## Zea mays LOC100501458 – Histone H2B

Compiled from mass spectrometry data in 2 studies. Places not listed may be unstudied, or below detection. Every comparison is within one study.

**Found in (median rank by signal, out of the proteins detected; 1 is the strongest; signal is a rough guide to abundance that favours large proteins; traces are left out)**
- leaf (Zea mays with Bipolaris maydis) — no. 39 of 680 (1 study)
- leaf — no. 130 of 1700 (1 study)

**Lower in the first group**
- water stress vs well-watered [leaves of drought-sensitive popcorn inbred line L61 (Zea mays var. everta)]: quantified only in sensitive irrigated (n=3)